# Polar metabolites in liver of never-pregnant female rats (positive-mode LC-MS)

Livers from nulliparous female rats were flash-frozen, milled and extracted with cold methanol/acetonitrile/water, and the polar extract was analysed by reversed-phase LC-MS in positive ion mode. These never-pregnant animals are the baseline for a time course that follows the maternal liver through pregnancy, lactation and the post-lactation shrinkage of the liver.

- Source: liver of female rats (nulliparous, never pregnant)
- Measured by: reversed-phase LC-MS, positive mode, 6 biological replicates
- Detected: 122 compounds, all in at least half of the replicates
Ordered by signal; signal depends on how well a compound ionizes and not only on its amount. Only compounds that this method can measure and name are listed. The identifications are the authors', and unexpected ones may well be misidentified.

1. Valine [found in 4 of 6]
2. Glutathione
3. Glutamine
4. 5-Oxoproline
5. Alanine
6. Carnitine
7. Sarcosine
8. Leucine
9. Glutamic acid
10. Proline
11. Nicotinamide
12. AMP
13. Adenosine
14. Hypoxanthine
15. Isoleucine
16. CAR 3:0
17. Threonine
18. Taurine
19. Glycine
20. Tyrosine
21. Aspartic acid
22. 5,10-Methenyltetrahydrofolic acid
23. Histidine
24. Serine
25. CAR 4:0
26. Phenylalanine
27. Hypotaurine
28. Tryptophan
29. Methionine
30. NAD+
31. N,N-Dimethylglycine
32. Lysine
33. Threonic acid
34. Inosine
35. Creatinine
36. Adenine
37. Glutathione disulfide
38. S-Adenosylhomocysteine
39. 2-Aminoadipic acid
40. Cysteine
41. 5-Hydroxyisouric acid
42. Xanthine
43. S-Glutathionylcysteine
44. Cytidine
45. Citrulline
46. Cysteinylglycine
47. Homocitrulline
48. NADH
49. Asparagine
50. Ornithine
51. Maleamic acid
52. trans-4-Hydroxyproline
53. 2-Methyleneglutaric acid
54. Uric acid
55. Glucosamine
56. Uracil
57. Pyridoxamine 5'-phosphate
58. Guanidoacetic acid
59. Methionine sulfoxide
60. Folic acid
61. gamma-Glutamylcysteine
62. S-Adenosylmethionine
63. 3-Methyleneoxindole
64. 4-Acetamidobutanoic acid
65. N-Acetylornithine
66. N-Acetylneuraminic acid
67. Glycochenodeoxycholic acid
68. gamma-Glutamylglutamine or N-Succinyl-citrulline
69. Indole
70. Arabinose
71. Pantothenol
72. gamma-Glutamylalanine
73. Cystathionine
74. Argininosuccinic acid
75. Guanosine
76. gamma-Glutamyl-gamma-aminobutyric acid
77. N-Acetylcitrulline
78. S-Ribosylhomocysteine
79. Guanine
80. Arginine
81. N-Carbamylglutamic acid
82. Tetrahydrofolic acid
83. N5-Methylglutamine
84. Capric acid
85. Allantoin
86. Allantoic acid
87. Hydroxydodecanedioic acid
88. Kynurenine
89. Hydroxyacetone phosphate
90. Riboflavin
91. Homocarnosine
92. N6-Methyllysine
93. gamma-Glutamyltaurine
94. N-Palmitoleoyl ethanolamine
95. Cystine
96. Dethiobiotin
97. Phosphocreatine
98. Norepinephrine
99. Pyridoxal
100. Spermidine
101. O-Phosphoserine
102. Homocysteine
103. LPC 14:0 [found in 3 of 6]
104. Cholic acid
105. Heptanoic acid
106. 2',3'-Cyclic CMP
107. N-Acetylmethionine
108. Ribitol 5-phosphate
109. gamma-Glutamyl peptide [found in 5 of 6]
110. gamma-Glutamylputrescine
111. Caprylic acid
112. Pelargonic acid
113. Putrescine
114. Glucosamine 1-phosphate
115. 10-Formyltetrahydrofolic acid
116. Dihydrofolic acid
117. Spermine
118. Selenomethionine [found in 5 of 6]
119. N-Pentadecanoyl ethanolamine [found in 3 of 6]
120. Adenylyl sulfate [found in 5 of 6]
121. 5'-Phosphoribosyl-N-formylglycinamide [found in 3 of 6]
122. N-Myristoylethanolamine

Glutathione, glutamine, 5-oxoproline and carnitine are among the strongest signals, along with many free amino acids. Some 5-oxoproline can form from glutamine or glutamate cyclizing in the ion source. Urea-cycle intermediates are detected, including citrulline, ornithine, argininosuccinic acid and arginine; intensities depend on how well each compound ionizes, so rank order is not a measure of amount.